== NPG2 (Protegrin-2) in Sus scrofa ==

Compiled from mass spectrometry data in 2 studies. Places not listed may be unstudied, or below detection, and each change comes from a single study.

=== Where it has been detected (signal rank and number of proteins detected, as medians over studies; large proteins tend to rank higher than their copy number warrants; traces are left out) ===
* cecum; rank 220 of 3500 (1 study)
* proximal colon; rank 530 of 3500 (1 study)
* duodenum; rank 760 of 3500 (1 study)
* distal colon; rank 950 of 3200 (1 study)
* ileum; rank 1100 of 3300 (1 study)
* vocal fold; rank 890 of 1600 (1 study)
* jejunum; rank 1700 of 3500 (1 study)
* stomach pylorus; rank 2100 of 3000 (1 study)